Ccdc59 Thyroid transcription factor 1-associated protein 26, Mus musculus [Q8R2N0]

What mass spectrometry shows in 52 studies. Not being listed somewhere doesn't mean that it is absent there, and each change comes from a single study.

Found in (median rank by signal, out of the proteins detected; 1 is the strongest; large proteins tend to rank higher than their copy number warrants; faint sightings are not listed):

  bone marrow inflammatory monocytes; #2400 of 6700 (1 study)
  pluripotent stem cells; #3100 of 7000 (1 study)
  BMA3.1A7 cells; #2800 of 5500 (1 study)
  J774A.1 cells; #3100 of 5900 (1 study)
  BV-2 cells; #3200 of 6200 (3 studies, 2600 to 4500)
  NIH-3T3 cells; #3400 of 6800 (1 study)
  immortalized bone marrow-derived macrophages; #3300 of 6300 (1 study)
  retina; #3300 of 6100 (2 studies, 1400 to 5100)
  cancer-associated fibroblasts; #3200 of 5500 (1 study)
  spinal cord stem cell cultures; #3800 of 7700 (1 study)
  Neuro-2a cells; #3800 of 7200 (2 studies, 3100 to 4600)
  naive CD4+ T cells; #3100 of 4500 (1 study)
  embryonic fibroblasts; #3800 of 6400 (4 studies, 1600 to 5000)
  Th2 cells; #4000 of 7100 (1 study)
  embryonic stem cells; #4000 of 7000 (4 studies, 3300 to 4700)
  activated CD4+ T cells; #3400 of 4800 (1 study)
  CD4+ T cells; #4200 of 7500 (2 studies, 4000 to 4400)
  RAW264.7 cells; #3900 of 6200 (1 study)
  T cells; #4400 of 7400 (1 study)
  CD8+ T cells; #4200 of 6800 (8 studies, middle half 3500 to 4500)
  posterior presomitic mesoderm; #4500 of 7400 (1 study)
  hepatoma cells; #4900 of 8600 (1 study)
  C2C12 cells; #4700 of 7200 (1 study)
  IMG microglial cells; #5100 of 7700 (2 studies, 5000 to 5100)
  anterior presomitic mesoderm; #5000 of 7500 (1 study)
  thymus; #5200 of 8000 (1 study)
  somites; #5200 of 7500 (1 study)

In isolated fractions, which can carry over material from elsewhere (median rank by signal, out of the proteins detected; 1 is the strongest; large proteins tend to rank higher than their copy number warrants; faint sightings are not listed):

  pluripotent stem cells, chromatin; #1000 of 5600 (1 study)
  embryonic stem cells, chromatin; #980 of 4200 (3 studies, 670 to 1400)
  embryonic stem cells, nucleus; #1300 of 4900 (2 studies, 700 to 1900)

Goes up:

  primary B cells from mouse lymph nodes | activated vs naive | 1.6-fold (n=3)
  B cells purified from lymph nodes of adult C57BL/6 mice | anti-CD40 + IL-4 (40 h) vs naive | 2.2-fold (n=3)
  B cells purified from lymph nodes of adult C57BL/6 mice | anti-IgM + anti-CD40 (40 h) vs naive | 1.6-fold (n=3)
  B cells purified from lymph nodes of adult C57BL/6 mice | anti-IgM + IL-4 (40 h) vs naive | 1.8-fold (n=3)
  primary CD4+ T cells from mice transduced with an empty vector | CD3/CD28 activation for 24 h vs non-stimulated, empty vector | 1.5-fold (n=4)
  primary CD4+ T cells from mice transduced with an empty vector | CD3/CD28 activation for 48 h vs non-stimulated, empty vector | 2-fold (n=4)
  CD8+ T cells from wild-type mice | CD3/CD28 stimulation for 48 h vs not stimulated, Foxk1 knockout | 1.8-fold (n=4)
  primary hepatocytes isolated from mouse liver, cultured | Lrrc58 siRNA A vs scramble siRNA | 1.4-fold (n=5)
  immortalized mouse macrophages (wild type) | LPS (6 h) vs untreated | 3.5-fold (n=3)
  mouse MBEC4 brain microvascular endothelial cells | low arginine vs normal arginine medium, both with DMSO | 1.6-fold (n=3)
  mouse MBEC4 brain microvascular endothelial cells | low arginine vs normal arginine medium, both with GCN2iB | 2-fold (n=3)

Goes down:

  mouse EPP2 pancreatic cancer cells with doxycycline-induced Cas9 | Ctu1 knockout vs control, both with 50 nM rapamycin | 1.7-fold (n=5)
  mouse EPP2 pancreatic cancer cells with doxycycline-induced Cas9 | 50 nM rapamycin (40 h) vs DMSO in Elp3 knockout cells | 1.6-fold (n=5)

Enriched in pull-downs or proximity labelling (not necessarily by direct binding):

  anti-FLAG pull-downs from nuclear lysates of mouse embryonic stem cells | Smarca5-FLAG pull-down vs untagged wild-type control pull-down | quantified only in Smarca5-FLAG (n=3)
  EU-RNA click-chemistry pull-downs from mouse embryonic stem cells | EU-labelled vs no-EU control, 0 h of NANOG degradation | quantified only in EU 0 h (n=3)
  EU-RNA click-chemistry pull-downs from mouse embryonic stem cells | EU-labelled vs no-EU control, 2 h of NANOG degradation | quantified only in EU 2 h (n=3)
  EU-RNA click-chemistry pull-downs from mouse embryonic stem cells | EU-labelled vs no-EU control, 6 h of NANOG degradation | quantified only in EU 6 h (n=3)